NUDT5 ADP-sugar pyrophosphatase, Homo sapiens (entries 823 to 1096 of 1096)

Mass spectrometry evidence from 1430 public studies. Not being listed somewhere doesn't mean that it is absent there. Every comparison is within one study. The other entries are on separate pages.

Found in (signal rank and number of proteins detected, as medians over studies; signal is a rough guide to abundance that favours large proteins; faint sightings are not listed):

- KCNR cells: no. 3700 of 8700 (1 study)
- Mast97 cells: no. 4000 of 8700 (1 study)
- TIG-3 cells: no. 3500 of 6700 (1 study)
- hepatic stellate cells: no. 3500 of 6400 (1 study)
- vertebra bone marrow: no. 3400 of 5400 (1 study)
- heart: no. 3000 of 4400 (1 study)
- pelvis bone marrow: no. 3600 of 5500 (1 study)
- D283 Med cells: no. 5400 of 9600 (1 study)

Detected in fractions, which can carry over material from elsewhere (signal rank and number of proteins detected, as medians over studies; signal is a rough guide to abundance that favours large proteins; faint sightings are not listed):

- MDA-MB-231 cells, cytosol: no. 270 of 4200 (1 study)
- HEK293F cells, cytosol: no. 220 of 2900 (1 study)
- breast cancer cell lines, culture medium: no. 160 of 1500 (1 study)
- BEAS-2B cells, cytoplasm: no. 280 of 3800 (1 study)
- HT-29 cells, culture medium: no. 220 of 2200 (1 study)
- H1975 cells, culture medium: no. 170 of 1200 (1 study)
- brain microvascular endothelial cells, culture medium: no. 210 of 1700 (1 study)
- HEK293 cells, cytosol: no. 320 of 3500 (1 study)
- MIA PaCa-2 cells, soluble fraction: no. 250 of 2000 (1 study)
- IMR-90 cells, soluble fraction: no. 490 of 7100 (1 study)
- LS1034 cells, culture medium: no. 440 of 5700 (1 study)
- THP-1 cells, culture medium: no. 270 of 2000 (1 study)
- COLO 205 cells, culture medium: no. 290 of 2200 (1 study)
- LoVo cells, culture medium: no. 290 of 2100 (1 study)
- H1703 cells, culture medium: no. 210 of 1100 (1 study)
- RKO cells, culture medium: no. 300 of 2200 (1 study)
- HCT116 cells, culture medium: no. 320 of 2400 (2 studies, 310 to 320)
- pancreatic ductal adenocarcinoma cells, secretome: no. 360 of 3100 (1 study)
- HEK293 cells, soluble fraction: no. 440 of 4300 (1 study)
- glioblastoma cells, culture medium: no. 330 of 2300 (2 studies, 320 to 330)
- HEK293F cells, cytoplasm: no. 520 of 5700 (1 study)
- colorectal cancer organoids, culture medium: no. 430 of 3700 (1 study)
- Jurkat cells, extracellular vesicles: no. 490 of 4600 (1 study)
- lung cancer cell lines, culture medium: no. 480 of 4100 (1 study)
- HEK293T cells, gel filtration complex fractions: no. 300 of 1500 (1 study)
- hippocampus, lysis buffer extract: no. 500 of 4300 (1 study)
- HaCaT cells, culture medium: no. 230 of 890 (2 studies, 160 to 290)
- Caco-2 cells, culture medium: no. 360 of 2100 (2 studies, 340 to 390)
- SW480 cells, culture medium: no. 500 of 3700 (2 studies, 480 to 510)
- neuroblastoma xenograft, plasma membrane: no. 550 of 4400 (1 study)
- neuroblastoma tumoroids, culture medium: no. 290 of 1200 (1 study)
- MHCC97L cells, culture medium: no. 280 of 1100 (1 study)
- PANC-1 cells, culture medium: no. 460 of 2800 (1 study)
- colorectal cancer cell lines, culture medium: no. 550 of 4100 (1 study)
- fibroblasts, cytosol: no. 700 of 6100 (1 study)
- MCF-7 cells, extracellular vesicles: no. 400 of 2000 (1 study)
- BxPC-3 cells, culture medium: no. 460 of 2600 (1 study)
- A431 cells, culture medium: no. 310 of 1100 (1 study)
- MIA PaCa-2 cells, culture medium: no. 470 of 2600 (2 studies, 420 to 520)
- 3D bone model, culture medium: no. 450 of 2300 (1 study)
- iPSC-derived cardiomyocytes, culture medium: no. 380 of 1500 (1 study)
- H522 cells, culture medium: no. 350 of 1300 (1 study)
- Man-13 embryonic stem cells, culture medium: no. 480 of 2300 (1 study)
- HNSCC cell lines, culture medium: no. 550 of 3000 (1 study)
- angular gyrus, sarkosyl-insoluble fraction: no. 650 of 4000 (1 study)
- NB-EBC1 cells, plasma membrane: no. 730 of 5000 (1 study)
- MDA-MB-231 cells, sheddome supernatant: no. 470 of 2100 (1 study)
- induced pluripotent stem cells, culture medium: no. 410 of 1600 (1 study)
- H2228 cells, culture medium: no. 380 of 1300 (1 study)
- fibroblasts, cytosol (Homo sapiens with Murine respirovirus): no. 800 of 5900 (1 study)
- pancreatic cancer cell lines, culture medium: no. 690 of 4100 (1 study)
- HBEC34-KT cells, culture medium: no. 400 of 1400 (1 study)
- HUVEC, culture medium: no. 600 of 3100 (1 study)
- NBL-S cells, plasma membrane: no. 770 of 4800 (1 study)
- spinal cord, synaptoneurosomes: no. 830 of 5500 (1 study)
- MDA-MB-468 cells, culture medium: no. 550 of 2400 (1 study)
- A549 cells, late endosomes (Homo sapiens with Influenza A virus): no. 970 of 7200 (1 study)
- KM12L4a cells, culture medium: no. 600 of 2700 (1 study)
- HCT116 cells, cytoplasm: no. 620 of 3000 (2 studies, 570 to 670)
- apoptotic bodies, extracellular vesicles: no. 570 of 2200 (1 study)
- retina, lysis buffer extract: no. 810 of 4400 (1 study)
- MDA-MB-231 cells, membranes: no. 800 of 4300 (1 study)
- fibroblasts, culture medium: no. 510 of 1700 (1 study)
- BLaER1 cells, chromatin: no. 850 of 4800 (1 study)
- lung, soluble fraction: no. 590 of 2300 (1 study)
- MDA-MB-231 cells, culture medium: no. 660 of 2800 (2 studies, 560 to 770)
- iPSC-derived astrocytes, culture medium: no. 720 of 3100 (1 study)
- NGP cells, plasma membrane: no. 960 of 5500 (1 study)
- foreskin fibroblasts, cytoplasm: no. 1000 of 5900 (1 study)
- WI-26 fibroblasts, culture medium: no. 580 of 2000 (1 study)
- U937 cells, culture medium: no. 620 of 2100 (1 study)
- engineered vascular tissue, soluble extract: no. 1200 of 8100 (1 study)
- MEG-01 cells, secretome: no. 670 of 2300 (1 study)
- myotubes, culture medium: no. 690 of 2500 (1 study)
- cancer-associated fibroblasts, culture medium: no. 920 of 4100 (1 study)
- iPSC-derived astrocytes, extracellular vesicles (Homo sapiens with JC polyomavirus): no. 860 of 3600 (1 study)
- HT-29 cells, extracellular vesicles: no. 690 of 2300 (1 study)
- KG-1a cells, SMA-resistant membranes: no. 740 of 2700 (1 study)
- iPSC-derived astrocytes, extracellular vesicles: no. 880 of 3600 (1 study)
- fetal cortex cerebroids, cellular CHAPS-soluble fraction: no. 770 of 2700 (1 study)
- NLF cells, plasma membrane: no. 1000 of 4300 (1 study)
- LNCaP cells, extracellular vesicles: no. 960 of 3800 (1 study)
- HCT116 cells, membranes: no. 970 of 3800 (1 study)
- nasal epithelial cells, mucus: no. 1000 of 4000 (1 study)
- PC-3 cells, extracellular vesicles: no. 1000 of 3600 (1 study)
- BEAS-2B cells, nucleus: no. 1100 of 3600 (1 study)
- bronchial epithelial cells, mucus: no. 1100 of 4000 (1 study)
- vascular smooth muscle cells, extracellular vesicles: no. 1100 of 3900 (1 study)
- SH-SY5Y cells, plasma membrane: no. 1200 of 4600 (1 study)
- IMR-5 cells, plasma membrane: no. 1200 of 4500 (1 study)
- hippocampus, RIPA buffer extract: no. 1200 of 4200 (1 study)
- A549 cells, early endosomes (Homo sapiens with Influenza A virus): no. 1700 of 7400 (1 study)
- K562 cells, NP-40-soluble fraction: no. 1500 of 5400 (1 study)
- Huh7 cells, cytoplasm: no. 1600 of 5700 (1 study)

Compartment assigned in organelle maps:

- cytosol (UniProt gives nucleus): U2OS cells, Flp-In 293 cells, HEK293 cells, SGBS preadipocytes, THP-1 cells, iNeurons, iPSC-CMs, A549 cells

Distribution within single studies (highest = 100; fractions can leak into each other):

- haematopoietic and lymphoid cancer cell lines 100, autonomic ganglia cancer cell lines 58, kidney cancer cell lines 57, breast cancer cell lines 47, down to upper aerodigestive tract cancer cell lines 24
- HCC70 cells 100, HCC1187 cells 85, HCC1937 cells 64, BT-549 cells 54, down to SK-BR-3 cells 42
- T47D cells 100, HCC38 cells 90, MDA-MB-157 cells 78, HCC1143 cells 75, down to HCC1419 cells 46
- RKO cells 100, HT-29 cells 79, induced pluripotent stem cells 50
- MV4-11 cells 100, ME-1 cells 69, Kasumi-1 cells 67, HEL92.1.7 cells 66, down to HL-60 cells 13
- RPMI-7951 cells 100, A375 cells 96, SH-4 cells 71, G-361 cells 64, down to SK-MEL-3 cells 37
- COR-L24 cells 100, TT cells 41, SU.86.86 cells 19, KYSE-270 cells 16
- fractions of trophectoderm stem cells: extracellular vesicles 100, whole 88
- HCT116 cells 100, U2OS cells 89, HEK293T cells 81, RPE1 cells 56
- HuH-1 cells 100, PLC/PRF/5 cells 74, SNU-387 cells 62, HuH-6 cells 57, down to SNU-182 cells 30
- NCI-H2030 cells 100, BLM cells 84, Jurkat cells 79, A431 cells 75, down to LPS141 cells 35
- lung cancer cell lines culture medium 100, colorectal cancer cell lines culture medium 78, pancreatic cancer cell lines culture medium 67, cancer-associated fibroblasts culture medium 54
- AsPC-1 cells 100, SW1990 cells 77, Panc 10.05 cells 48, MIA PaCa-2 cells 44, down to PANC-1 cells 15
- RKO cells 100, K562 cells 74, Jurkat cells 57, HepG2 cells 51, down to LNCaP cells 11
- HuH-1 cells 100, PLC/PRF/5 cells 73, SNU-387 cells 61, Huh-6 cells 57, down to SNU-182 cells 30
- ES-2 cells 100, A2780 cells 79, CaOV3 cells 78, KURAMOCHI cells 76, down to JHOC-5 cells 20
- red blood cells 100, bone marrow reticulocytes 51, reticulocytes 40
- fractions of neural stem cells: whole 100, cytosol 98, nucleus 22
- K562 cells 100, MOLM-16 cells 67, NOMO-1 cells 29
- fractions of HEK293T cells: whole 100, microsomes 78, REEP5-positive ER membrane vesicles 56
- fractions of MDA-MB-231 cells: large extracellular vesicles 100, motile vesicles 72, blebbisomes 70, small extracellular vesicles 33

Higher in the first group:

- human 22Rv1 prostate cancer cells; PeS-9 (4 µM, 48 h) vs DMSO vehicle: 1.6-fold (n=3)
- human A549 lung carcinoma cells (lysate); actinomycin D + nutlin-3a vs untreated: 1.8-fold (n=3)
- chromatin fraction of human BLaER1 cells; 24 h after induction vs uninduced, both DMSO vehicle: 2.4-fold (n=3)
- brain tissue from human donors; c9+FTLD-TDP vs healthy control: 1.6-fold (n=10)
- human BT-549 breast cancer cells vs human MCF-10A breast epithelial cells; BT-549 triple-negative breast cancer cells vs non-tumorigenic MCF-10A cells: 1.6-fold (n=9)
- human Calu-3 cells; SARS-CoV-2 infection (24 h) vs mock: 1.5-fold (n=3)
- immature hepatocytes (day 16 of differentiation) derived from human embryonic stem cells; HNF4A DNA-binding domain deletion vs wild type, at day 16: 1.9-fold (n=4)
- human HT-1080 cells; PSTK knockout vs wild type: 1.6-fold (n=5)
- human HT-1080 cells; PSTK knockout vs wild type, both treated with BSO: 1.6-fold (n=5)
- human HT29 colorectal cancer cells; PHD2 and GSTP1 double knockout vs control: 1.6-fold (n=3)
- human HT-29 colorectal adenocarcinoma cells; 25 µM mitragynine (24 h) vs DMSO vehicle: 2.3-fold (n=5)
- day-12 induced neurons derived from human H9 embryonic stem cells; ATG12 knockout vs wild type: 1.5-fold (n=3)
- decellularized extracellular matrix deposited by iPSC-derived cardiac fibroblasts; pro-fibrotic conditions (no bFGF, higher seeding density) vs control (bFGF): 4.8-fold (n=3)
- lysosomes isolated by Lyso-IP from human K562 CRISPRi cells (total lysosomal extract); ATP6V1E1 knockdown vs non-targeting control: 1.4-fold (n=3)
- fresh-frozen tumour tissue from patients with liver or bile duct cancers; hepatocellular carcinoma vs intrahepatic cholangiocarcinoma on normal liver: 2-fold (n=6)
- human MDA-MB-231 breast cancer cells vs human MCF-10A breast epithelial cells; MDA-MB-231 triple-negative breast cancer cells vs non-tumorigenic MCF-10A cells: 1.6-fold (n=9)
- human MM.1S multiple myeloma cells; E14 (1 µM, 18 h) vs DMSO: 1.5-fold (n=4)
- human RD embryonal rhabdomyosarcoma cells; STAU1 knockdown vs control: 3.2-fold (n=3)
- human erythrocytes isolated from peripheral blood vs human circulating reticulocytes isolated from peripheral blood; erythrocytes vs circulating reticulocytes: 2.2-fold (n=4)
- human SH-SY5Y neuroblastoma cells; differentiation for 10 days vs undifferentiated, wild type: 1.5-fold (n=3)
- human SKBR3 cells; 10-fold excess cysteine vs complete medium (24 h): 1.6-fold (n=3)
- skin tape strips from adults with moderate-to-severe atopic dermatitis, abrocitinib arm; abrocitinib 4 weeks vs before treatment, lesional skin: 2.1-fold (n=11)
- post-mortem middle temporal lobe grey matter from human donors; early-onset Alzheimer's disease vs age-matched cognitively unimpaired younger controls: 2.7-fold (n=11)
- post-mortem middle temporal lobe grey matter from human donors; late-onset Alzheimer's disease vs age-matched cognitively unimpaired older controls: 1.5-fold (n=31)

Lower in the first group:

- human 22Rv1 prostate cancer cells vs human RWPE-1 benign prostate epithelial cells; 22Rv1 prostate cancer cells vs benign RWPE-1 cells, both in MEM: 2.3-fold (n=3)
- 10-week cortical organoids differentiated from human induced pluripotent stem cells vs human induced pluripotent stem cells (UCLiOO017-A-1 line); cortical organoids (IDMA medium) vs undifferentiated iPSCs: 1.6-fold (n=3)
- 10-week cortical organoids differentiated from human induced pluripotent stem cells vs human induced pluripotent stem cells (UCLiOO017-A-1 line); cortical organoids (BrainPhys medium) vs undifferentiated iPSCs: 2.2-fold (n=3)
- conditioned medium of human H1299 leader subpopulation cells vs conditioned medium of human H1299 follower subpopulation cells; leader vs follower subpopulation: 1.6-fold (n=4)
- pan-cytokeratin-positive keratinocytes laser-microdissected from FFPE skin biopsies of people; toxic epidermal necrolysis vs healthy skin: 1.6-fold (n=5)
- culture medium of human HaCaT keratinocytes; V8 protease (24 h) vs vehicle control: 5.8-fold (n=5)
- human HAP1 cells; dNUDT5 (100 nM, 6 h) vs DMSO: 3.2-fold (n=3)
- human HAP1 cells; dNUDT5 (100 nM, 24 h) vs DMSO: 5.4-fold (n=3)
- human HEK293 cells; ASM127 (100 nM, 24 h) vs DMSO: 1.6-fold (n=4)
- human HEK293 cells; ASM130 (100 nM, 24 h) vs DMSO: 1.8-fold (n=4)
- human HEK293T cells; cPDS vs untreated: 1.6-fold (n=5)
- human hematopoietic stem cells cultured ex vivo; day 11 vs day 7 of culture: 4.5-fold (n=4)
- human induced pluripotent stem cells undergoing hepatogenic differentiation; day 12 of hepatogenic differentiation vs day 0 undifferentiated: 1.7-fold (n=4)
- human induced pluripotent stem cells undergoing hepatogenic differentiation; day 12 of HC3X differentiation vs day 0 undifferentiated: 1.9-fold (n=4)
- human induced pluripotent stem cells undergoing hepatogenic differentiation; day 20 of HC3X differentiation vs day 0 undifferentiated: 1.6-fold (n=4)
- human HFFF-TERT fibroblasts; MG132 (from 2 h after infection) vs no MG132, in vaccinia virus infection at 12 h: 1.4-fold (n=3)
- human imBMEP-A immortalized bone marrow erythroid progenitor cells; day 7 vs day 0 of differentiation: 1.6-fold (n=8)
- human hiPSC-derived Ngn2-induced neurons vs human hiPSCs; Ngn2-induced neurons (18 days) vs hiPSCs: 3.7-fold (n=2)
- H9 human embryonic stem cells differentiating into induced neurons by NGN2 induction; day 1 vs day 0 of neuronal differentiation: 2.8-fold (n=2)
- H9 human embryonic stem cells differentiating into induced neurons by NGN2 induction; day 2 vs day 0 of neuronal differentiation: 3-fold (n=2)
- H9 human embryonic stem cells differentiating into induced neurons by NGN2 induction; day 4 vs day 0 of neuronal differentiation: 3.5-fold (n=2)
- H9 human embryonic stem cells differentiating into induced neurons by NGN2 induction; day 6 vs day 0 of neuronal differentiation: 3.7-fold (n=2); this study has 3 more such comparisons
- human iPSC-derived NGN2-induced glial-free excitatory neurons (igNeurons) differentiated from iPSCs; day 40 neurons vs undifferentiated iPSCs: 4.4-fold (n=3)
- human iPSC-derived cells carrying doxycycline-inducible NGN2, cultured feeder-free; day 14 of neuronal induction vs undifferentiated iPSCs: 2.4-fold (n=3)
- human iPSC-derived cardiomyocytes; day 60 vs day 5 of maturation, cTnC D65A mutant: 1.9-fold (n=3)
- human KOLF2.1J iPSCs differentiated into neurons in culture; day 21 of neuronal differentiation vs undifferentiated iPSCs: 1.8-fold (n=5)
- human KOLF2.1J iPSCs differentiated into neurons in culture; day 28 of neuronal differentiation vs undifferentiated iPSCs: 2.1-fold (n=5)
- human NGN3-inducible iPSC-derived neurons (NGN3m line) differentiated in culture; day 5 vs day 0 of doxycycline-induced NGN3 differentiation: 2-fold (n=3)
- human NGN3-inducible iPSC-derived neurons (NGN3m line) differentiated in culture; day 5 vs day 3 of doxycycline-induced NGN3 differentiation: 1.6-fold (n=3)
- human Ff-I01 iPSCs differentiated into hepatocyte-like cells in 2D culture; day 7 of differentiation vs day 0 iPSCs: 2-fold (n=3)
- human Ff-I01 iPSCs differentiated into hepatocyte-like cells in 2D culture; day 9 of differentiation vs day 0 iPSCs: 2-fold (n=3)
- human Ff-I01 iPSCs differentiated into hepatocyte-like cells in 2D culture; day 11 of differentiation vs day 0 iPSCs: 2.5-fold (n=3)
- human Ff-I01 iPSCs differentiated into hepatocyte-like cells in 2D culture; day 13 of differentiation vs day 0 iPSCs: 3.3-fold (n=3); this study has 2 more such comparisons
- human Jurkat T cells; activation for 18 h vs unstimulated: 1.5-fold (n=3)
- adjacent non-tumour kidney tissue from patients with chromophobe renal cell carcinoma; chromophobe renal cell carcinoma tumour vs adjacent healthy kidney tissue: 1.8-fold (n=10)
- formalin-fixed paraffin-embedded liver tissue from patients with hepatocellular carcinoma; lymphocyte-rich hepatocellular carcinoma vs adjacent normal tissue: 1.5-fold (n=13)
- RIPA-soluble protein fraction of human liver tissue; severe alcohol-related hepatitis vs healthy liver: 2-fold (n=11)
- RIPA-soluble protein fraction of human liver tissue; alcohol-related cirrhosis vs healthy liver: 1.7-fold (n=11)
- RIPA-insoluble protein fraction of human liver tissue; severe alcohol-related hepatitis vs healthy liver: 2-fold (n=11)
- human LM3 hepatocellular carcinoma cells; MALAT1 knockdown vs negative control: 1.5-fold (n=3)
- human LNCaP prostate cancer cells vs human RWPE-1 benign prostate epithelial cells; LNCaP prostate cancer cells vs benign RWPE-1 cells, both in MEM: 2.4-fold (n=3)
- surgically resected lung tissue from lung adenocarcinoma patients; lung adenocarcinoma vs matched adjacent normal lung: 4.4-fold (n=22)
- human MCF7 breast cancer cells; long-term estrogen deprivation vs parental regular medium: 1.6-fold (n=3)
- single human MDA cells; fixed for 24 h (1) vs fresh: 1.7-fold (n=19)
- human MDA-MB-231 triple-negative breast cancer cells; cisplatin-resistant vs cisplatin-sensitive: 1.6-fold (n=3)
- primary human myotubes differentiated in culture from skeletal muscle myoblasts in serum-free medium; day 10 vs day 1 of differentiation, without IGF1: 1.5-fold (n=4)
- primary human myotubes differentiated in culture from skeletal muscle myoblasts in serum-free medium; day 10 vs day 1 of differentiation, with IGF1: 1.7-fold (n=4)
- pancreatic cells differentiated in vitro from human embryonic stem cell line HUES8; day 59 duct-like organoids vs day 13 pancreatic progenitors: 1.3-fold (n=3)
- human PaTu-8902 pancreatic cancer cells; 500 nM brequinar (7 days) vs DMSO: 1.3-fold (n=3)
- human PC3 prostate cancer cells vs human RWPE-1 benign prostate epithelial cells; PC3 prostate cancer cells vs benign RWPE-1 cells, both in MEM: 2.9-fold (n=3)
- human ReNcell neural stem cells differentiated into neurons; day 18 vs day 0 of neuronal induction, 2D culture: 1.5-fold (n=2)
- human ReNcell neural stem cells differentiated into neurons; day 8 vs day 0 of neuronal induction, 3D culture: 1.4-fold (n=2)
- human ReNcell neural stem cells differentiated into neurons; day 18 vs day 0 of neuronal induction, 3D culture: 1.9-fold (n=2)
- human SH-SY5Y neuroblastoma cells; retinoic acid (7 days) vs vehicle: 2-fold (n=3)
- human SH-SY5Y neuroblastoma cells; differentiated vs undifferentiated, wild type: 2.2-fold (n=3)
- human SH-SY5Y neuroblastoma cells; retinoic acid in 10% FBS for 6 days vs undifferentiated: 1.7-fold (n=3)
- full-thickness skin biopsies from leg wounds of healthy older adults; 2 days after wounding vs 1 day after wounding: 1.5-fold (n=14)
- full-thickness skin biopsies from leg wounds of healthy older adults; 7 days after wounding vs 1 day after wounding: 1.6-fold (n=14)
- formalin-fixed paraffin-embedded soft tissue sarcoma tumours from patients; leiomyosarcoma vs undifferentiated pleomorphic sarcoma: 1.5-fold (n=10)
- intact dorsal forebrain-enriched telencephalic organoids grown from human H9 embryonic stem cells; day 90 vs day 60: 1.5-fold (n=3)
- PMA-differentiated human THP-1 macrophages; MVA infection (12 h) vs mock-infected (12 h): 1.4-fold (n=2)
- PMA-differentiated human THP-1 macrophages; MVA infection with cytosine arabinoside (12 h) vs mock-infected (12 h): 1.4-fold (n=2)
- human UM-Chor1 chordoma cells expressing Cas9; TBXT-inhibiting DARPin D4 vs control DARPin E3_5, both with non-targeting sgRNA: 1.5-fold (n=3)

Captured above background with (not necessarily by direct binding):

- PPAT co-immunoprecipitations from human MTHFD1 K56R cells vs IgG co-immunoprecipitations from human MTHFD1 K56R cells; PPAT antibody vs IgG control: 18-fold (n=3)
- immunoprecipitates from human EFE184 endometrial cancer cells; anti-p110alpha pull-down vs IgG control: quantified only in p110alpha IP (n=3)
- streptavidin BioID pull-downs from human HEK293 T-REx Flp-In cells; METTL3-BirA* (C-terminal) pull-down vs NLS-BirA*: 2-fold (n=4)
- streptavidin pull-downs of biotinylated proteins from human HEK293 Flp-In T-REx cells carrying BirA*-FLAG-HDLBP; BirA*-FLAG-HDLBP induced (doxycycline) vs uninduced, both with biotin: quantified only in HDLBP BioID (n=2)
- streptavidin pull-downs of biotinylated proteins from human HEK293 Flp-In T-REx cells expressing FLAG-TurboID constructs; full-length RNPS1-TurboID vs NLS-TurboID control: quantified only in RNPS1 full-length (n=4)
- streptavidin pull-downs of biotinylated proteins from human HEK293 Flp-In T-REx cells expressing FLAG-TurboID constructs; RNPS1 RRM-TurboID vs NLS-TurboID control: quantified only in RNPS1 RRM (n=4)
- streptavidin pull-downs of biotinylated proteins from human Flp-In T-REx HEK293 cells; TurboID-SCAPER pull-down vs untagged cells, both with combretastatin A4: 2.5-fold (n=2)
- APEX2 proximity-labelling streptavidin pull-downs from human HEK293 Flp-In T-REx cells; APEX2-ULK1 vs APEX2 alone, both with FIP200 siRNA: 2.5-fold (n=3)
- streptavidin pull-downs of biotinylated proteins from human HEK293 DPP9 knockout Flp-In T-REx cells; HA-miniTurboID-DPP9 pull-down vs DPP9 knockout cells without bait: quantified only in mTB-DPP9 bait (n=3)
- streptavidin pull-downs of biotinylated proteins from human HEK293 DPP9 knockout Flp-In T-REx cells; HA-miniTurboID-DPP9 S730A pull-down vs cells without bait, both with thapsigargin: quantified only in mTB-DPP9 S730A bait (n=2)
- streptavidin pull-downs from human HEK293 Flp-In cells expressing doxycycline-induced TurboID-NUDT5, grown with adenosine and biotin vs streptavidin pull-downs from human HEK293 Flp-In cells expressing doxycycline-induced TurboID-GFP, grown with adenosine and biotin; TurboID-NUDT5 vs TurboID-GFP: 43-fold (n=3)
- streptavidin pull-downs from human HEK293T (Flp-In T-REx 293) cells with tetracycline-induced expression of the biotin ligase BirA*, grown with biotin; PSMA4-BirA* pull-down vs BirA* alone: 4.1-fold (n=4)
- streptavidin pull-downs from human HEK293T (Flp-In T-REx 293) cells with tetracycline-induced expression of the biotin ligase BirA*, grown with biotin; PSMC2-BirA* pull-down vs BirA* alone: 6.2-fold (n=4)
- streptavidin pull-downs of biotinylated proteins from human HEK293T cells; APEX2-HspB2 with equimolar HspB3 vs APEX2-NLS control: 2.3-fold (n=2)
- anti-FLAG pull-downs from human HEK293T cells; NUDT5-FLAG pull-down vs GFP-3xFLAG alone: 120-fold (n=2)
- anti-FLAG pull-downs from human HEK293T cells; NUDT5-3xFlag pull-down vs untagged control pull-down: 530-fold (n=3, technical repeats)
- anti-FLAG pull-downs from human HEK293T cells; NUDT5 Y74F-3xFlag pull-down vs untagged control pull-down: 520-fold (n=3, technical repeats)
- streptavidin pull-downs of biotinylated proteins from human Jurkat T cells; Kv1.3-TurboID fusion pull-down vs non-TurboID control pull-down: 6.1-fold (n=3)
- pull-downs from nuclear and chromatin lysates of human THP-1 cells; CDK11 pull-down vs rabbit IgG, DMSO-treated cells: quantified only in CDK11 DMSO (n=3)
- pull-downs from nuclear and chromatin lysates of human THP-1 cells; CDK11 pull-down vs rabbit IgG, OTS964-treated cells: quantified only in CDK11 OTS964 (n=3)
- anti-ARID1A co-immunoprecipitations from human UROtsa urothelial cells; ARID1A antibody pull-down vs IgG control: 73-fold (n=3)

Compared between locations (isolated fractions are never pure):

- Homo sapiens A549 cells; late vs early endosomes, infected without amphotericin B: 2.1-fold higher (n=3)
- Homo sapiens; primary adipocytes vs stromal vascular fraction: 1.7-fold higher (n=7)
- extracellular vesicles isolated by density gradient from postmortem brain tissue of individuals with Alzheimer's disease; density fraction 4 (endo-lysosomal-enriched EVs) vs fraction 1 (plasma membrane-enriched EVs): 2.1-fold lower (n=8)
- extracellular vesicles isolated by density gradient from postmortem brain tissue of individuals with Alzheimer's disease; density fraction 7 (mitochondria-enriched EVs) vs fraction 4 (endo-lysosomal-enriched EVs): 1.6-fold lower (n=8)
- extracellular vesicles isolated by density gradient from postmortem brain tissue of individuals with Alzheimer's disease; density fraction 8 vs fraction 1: 5.7-fold lower (n=5)
- Homo sapiens culture medium; CAF secretome vs colorectal cancer cell secretome: 1.6-fold lower (n=9)
- Homo sapiens CD4+ T cells; nucleus vs cytosol, resting cells: 4.5-fold lower (n=3)
- Homo sapiens CD4+ T cells; membrane/organelle fraction vs cytosol, resting cells: 3.2-fold lower (n=3)
- cortical brain tissue of healthy adult humans; isolated cerebral vessels vs bulk cortical tissue: 3.5-fold lower (n=4)
- microdissected layers of human developing neocortex; cortical plate vs ventricular zone: 2.2-fold lower (n=4, technical repeats)
- Homo sapiens cultured cells; nucleus vs cytoplasm in mock-infected cells: 4.7-fold lower (n=4)
- conditioned medium of human DiFi colorectal cancer cells; supermeres vs extracellular vesicle pellet, 2D culture: quantified only in Supermere 2D (n=3)
- Homo sapiens; embryonic stem cells vs foreskin fibroblasts: 1.7-fold higher (n=3)
- laser-microdissected epithelial cells from human fallopian tube lesions and high-grade serous carcinoma; FOXJ1-positive vs FOXJ1-negative epithelium: 1.7-fold higher (n=25)
- Homo sapiens; fibroblasts vs embryonic stem cells: 2.7-fold lower (n=3)
- Homo sapiens foreskin fibroblasts; nuclear vs cytoplasmic fraction, mock-infected: 9.5-fold lower (n=3)
- Homo sapiens HEK293F cells; nuclear fraction vs cytoplasmic fraction: 11-fold lower (n=4)
- human HEK293T cells expressing cleavable epitope-tagged REEP5; microsomes vs cell lysate: 1.3-fold lower (n=3)
- human HEK293T cells expressing cleavable epitope-tagged SEC61b; microsomes vs cell lysate: 1.6-fold lower (n=3)
- Homo sapiens; hepatic stellate cells vs hepatocytes: 4.9-fold lower (n=3)
- Homo sapiens; HT-29 cells vs iPSCs: 1.5-fold higher (n=3)
- Homo sapiens iPSC-derived cortical neurons; neurites vs somata, wild-type ZNF804A: 2.2-fold higher (n=5)
- Homo sapiens; KURAMOCHI vs NIHOVCAR3 cells: 3.2-fold higher (n=6)
- extracellular vesicles from human MDA-MB-231 breast cancer cells; MoVes vs small EVs: 2.2-fold higher (n=3)
- Homo sapiens; monocytes vs CD8+ T cells: 1.6-fold lower (n=4)
- human neural stem cells; nucleus vs whole cell input: 3.9-fold lower (n=4)
- human neural stem cells; nucleus vs cytosol: 4.3-fold lower (n=4)
- Homo sapiens; hSYN1::dTomato+ neurons vs SOX2::EGFP+ progenitors at day 40: 1.5-fold lower (n=3)
- Homo sapiens; hSYN1::dTomato+ neurons vs SOX2::EGFP+ progenitors at day 60: 1.5-fold lower (n=3)
- Homo sapiens; hSYN1::dTomato+ neurons vs SOX2::EGFP+ progenitors at day 90: 1.5-fold lower (n=3)
- Homo sapiens; hSYN1::dTomato+ neurons vs SOX2::EGFP+ progenitors at day 120: 1.4-fold lower (n=3)
- Homo sapiens; RKO cells vs iPSCs: 1.9-fold higher (n=3)
- Homo sapiens; SCC-25 cells vs HSC-6 cells: 4.5-fold higher (n=3)
- human SW480 colorectal cancer cells; small membrane-bound remnants vs cell lysate: 1.7-fold lower (n=3)
- Homo sapiens; fibroblast-like synoviocytes vs mesenchymal stromal cells: 1.7-fold higher (n=5)
- laser-microdissected formalin-fixed post-mortem human brain tissue; white matter vs cortex in control brain: 3.7-fold higher (n=3)

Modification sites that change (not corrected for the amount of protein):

- K205 acetylation (Q9UKK9): human HAP1 cells; HDAC3 knockout with catalytically inactive HDAC3 vs wild type: 2.2-fold lower (n=3)
- K210 ubiquitination (GlyGly-Lys) (Q9UKK9): human A549-ACE2 cells; SARS-CoV-2 infection (24 h) vs mock: 1.8-fold lower (n=4)
- S10 phosphorylation (Q9UKK9): human PANC-1 pancreatic carcinoma cells; vvDD-IL2 vaccinia virus infection vs mock: 1.4-fold higher (n=4)
- S3 phosphorylation (Q9UKK9): human PANC-1 pancreatic carcinoma cells; vvDD-IL2 vaccinia virus infection vs mock: 1.7-fold higher (n=4)
- S48 phosphorylation (Q9UKK9): human BL-2 Burkitt lymphoma cells; 30 min anti-IgM stimulation vs unstimulated, both with DMSO solvent: 1.8-fold higher (n=2)
- S9 phosphorylation (Q9UKK9): human PANC-1 pancreatic carcinoma cells; vvDD-IL2 vaccinia virus infection vs mock: 1.4-fold higher (n=4)